# Uncharacterized protein At1g07990 (At1g07990), Arabidopsis thaliana

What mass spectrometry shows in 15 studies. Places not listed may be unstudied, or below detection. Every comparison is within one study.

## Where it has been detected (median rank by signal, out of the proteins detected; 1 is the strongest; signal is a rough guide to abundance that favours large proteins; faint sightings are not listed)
• leaf epidermis (Arabidopsis thaliana with Fusarium graminearum) — no. 1600 of 3600 (1 study)
• leaf — no. 1500 of 2800 (1 study)
• root — no. 2500 of 7100 (4 studies, 1600 to 4700)
• seed — no. 2700 of 7800 (1 study)
• seedling — no. 2700 of 5600 (6 studies, 1500 to 3300)
• shoot — no. 2900 of 6100 (2 studies, 2200 to 3500)
• leaf epidermis — no. 2500 of 3700 (1 study)
• whole plant — no. 4500 of 8500 (2 studies, 3300 to 5700)

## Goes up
• whole seedlings of Arabidopsis thaliana Col-0 grown 3 days in the dark | 96 h white light vs 0 h (etiolated) | 1.7× (n=3)
• Arabidopsis thaliana Col-0 plants | nitrogen starvation vs control with nitrogen | 1.6× (n=4)
• Arabidopsis thaliana plants | nitrogen starvation vs control with nitrogen, in atg5 knockout | 2.1× (n=4)
• Arabidopsis thaliana plants | nitrogen starvation vs control with nitrogen, in atg7 knockout | 1.8× (n=4)
• Arabidopsis thaliana plants | nitrogen starvation vs control with nitrogen, in atg8 nine-gene mutant | 1.7× (n=4)

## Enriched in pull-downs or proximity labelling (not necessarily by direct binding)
• transgenic Arabidopsis thaliana seedlings expressing TurboID fusions, grown 16 days on 14N or 15N medium | BIN2-YFP-TurboID vs YFP-YFP-TurboID proximity labeling | 30× (n=2)